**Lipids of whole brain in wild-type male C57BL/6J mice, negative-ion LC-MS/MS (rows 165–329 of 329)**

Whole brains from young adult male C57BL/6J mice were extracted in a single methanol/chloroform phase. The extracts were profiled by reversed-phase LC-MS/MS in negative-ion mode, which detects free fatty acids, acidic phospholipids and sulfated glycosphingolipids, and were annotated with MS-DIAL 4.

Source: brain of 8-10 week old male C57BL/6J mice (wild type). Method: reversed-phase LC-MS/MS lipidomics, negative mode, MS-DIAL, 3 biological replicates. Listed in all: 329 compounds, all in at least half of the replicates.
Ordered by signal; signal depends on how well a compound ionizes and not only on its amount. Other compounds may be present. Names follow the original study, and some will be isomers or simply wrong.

  FA 23:0
  CL 18:1_18:2_18:2_20:4
  SHexCer d36:2
  PE O-18:2/22:5
  CL 18:1_18:2_20:4_20:4
  Cer 18:1;O2/23:0
  CL 18:1_18:2_18:2_18:2
  LPI 20:4
  PC 16:0_20:5
  CL 18:1_18:1_18:1_18:2
  HexCer 16:1;O2/20:0;O
  HexCer 21:1;O2/17:1;O
  PE 16:1_20:4
  MGDG 16:0_20:1
  CL 18:1_18:1_18:1_18:1
  PS 22:5_22:6
  PC 20:4_22:6
  PS 18:1_20:1
  PE O-17:1/22:6
  PC 18:1_18:2
  CL 78:13
  PE O-18:1/16:0
  PS 17:0_18:1
  HexCer 41:3;O3
  PE 22:0_18:1
  PC 18:0_20:3
  CL 18:1_18:2_18:1_18:2
  PE 16:0_18:0
  CL 18:1_20:4_18:2_22:6
  PE 18:1_18:2
  PE 24:0_18:1
  PS O-18:1/22:6
  PG 18:0_18:1
  PE O-18:2/16:1
  PI 30:0
  PC 18:1_20:1
  PS 20:4_22:6
  CL 16:1_18:1_18:2_22:6
  LPI 16:0
  PI 16:0_20:5
  PE 18:2_22:6
  PI 17:0_20:4
  PE O-20:1/22:4
  CL 18:1_18:1_22:6_22:6
  PC 17:0_18:1
  CL 18:1_22:6_18:1_22:6
  PC 15:0_18:1
  PE O-18:2_22:3
  HexCer 22:1;O2/17:1;O
  PG 18:1_20:4
  Cholesterol sulfate
  HexCer 41:1;O2
  HexCer 40:1;O2
  CL 18:2_20:4_18:2_20:4
  FA 19:1
  PE 17:0_22:6
  PC 15:0_16:0
  PS 22:0_18:1
  PE O-18:3_22:6
  PE 17:0_20:4
  MGDG 16:0_20:0
  CL 18:1_20:4_20:4_22:6
  PC 18:1_22:1
  CL 16:0_18:2_18:1_18:1
  SM 38:1;O2
  AHexCer 18:1;O/18:1;O2/22:0
  FA 19:0
  HexCer 38:1;O2
  PE 18:0_22:5
  PE O-16:1/16:0
  PE O-18:1/21:1
  PI 18:0_22:5
  PS 18:1_22:1
  PE O-18:1/24:1
  AHexCer 18:1;O/18:1;O2/24:0
  PS 16:0_20:4
  MGDG 22:0_18:1
  Cer 18:1;O2/16:0
  PE O-18:2_21:0
  PI 18:1_22:6
  MGDG O-16:0_16:0
  PE 16:0_16:0
  HexCer d41:2
  PC 18:1_26:1
  LPI 18:1
  PC 16:0_24:0
  HexCer 16:1;O2/24:1;O
  CL 18:2_18:2_18:2_18:2
  PC 40:1
  Cer 18:1;O2/24:0;O
  LPE 22:4
  PE 18:0_20:5
  FA 24:6
  PC O-16:0/16:0
  Cer 18:0;O2/18:0
  LPC 20:4
  PG 20:4_22:6
  AHexSIS 18:1
  PI 17:0_18:1
  PG 16:0_22:6
  PE O-20:1_20:4
  LPC 22:6
  HexCer 39:0;O3
  FA 24:4
  Cer-NP t18:0/24:0
  Cer 18:2;O2/20:0
  PG 16:0_18:0
  PE 18:0_24:5
  PC O-18:0/16:0
  PA 18:0_18:1
  CL 78:14
  PI 18:0_22:4
  PE 16:0_16:1
  MGDG 14:0_16:0
  HexCer 18:1;O2/24:2
  PE O-16:1/16:1
  CL 18:2_20:4_20:4_20:4
  CL 18:1_22:6_20:4_22:6
  LNAPS 18:0/16:0
  PC 18:0_22:4
  PE O-17:1/20:4
  CL 16:1_18:1_18:1_18:2
  PE O-17:1/18:1
  FA 26:0
  PC 22:6_22:6
  FA 25:0
  MGDG O-16:0_22:0
  PE O-20:1/22:6
  LPE 20:1
  PE O-18:2/24:2
  PC 16:0_17:0
  CL 16:1_22:6_18:1_22:6
  PS 23:0_18:1
  FA 22:3
  OxPS 18:0_22:5+1O
  FA 21:0
  PG 18:1_22:6
  GM3 36:1;O2
  PS 17:0_22:6
  LPS 18:1
  PS 42:8
  FA 26:1
  PC 26:0_18:1
  CL 34:1_36:2
  MGDG 16:0_16:1
  PC O-16:1/18:1
  CL 74:11
  PS 18:1_18:2
  HexCer 40:0;O2
  LPG 18:1
  PS 16:1_18:1
  AHexCer 18:0;O/18:1;O2/22:0
  PC 18:0_20:2
  PE 23:0_18:1
  FA 24:5
  SM 40:0;O3
  SM 42:3;O2
  FA 22:2
  PA 18:1_18:1
  PE 20:2_22:6
  AHexCer 18:1;O2/22:0;O/16:0
  PE 16:0_20:5
  PA 18:0_20:4
  PE O-16:1/20:5
  PE O-20:3/22:6